# Adamdec1 ADAM DEC1 in Mus musculus

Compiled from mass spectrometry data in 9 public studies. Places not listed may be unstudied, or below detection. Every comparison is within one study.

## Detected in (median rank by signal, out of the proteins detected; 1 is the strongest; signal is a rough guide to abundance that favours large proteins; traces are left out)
  urine — rank 830 of 1300 (2 studies, 360 to 1300)
  blood plasma — rank 1500 of 2400 (1 study)
  cecum — rank 2400 of 4200 (1 study)
  jejunum — rank 4100 of 7600 (2 studies, 3100 to 5100)

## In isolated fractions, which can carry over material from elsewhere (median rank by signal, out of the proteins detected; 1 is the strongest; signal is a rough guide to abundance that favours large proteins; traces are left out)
  blood serum, VLDL — rank 78 of 960 (1 study)
  blood plasma, extracellular vesicles — rank 320 of 1500 (1 study)

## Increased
  adenine-induced chronic kidney disease vs control diet, both vehicle-treated, in blood serum of adult male C57BL/6JCrl mice: 2.3× (n=5)
  proximal tubule megalin deletion vs Cre-negative control, before cardiac arrest and CPR, in 24 h urine collections from adult LRP2(fl/fl);apoE-Cre mice: 28× (n=2)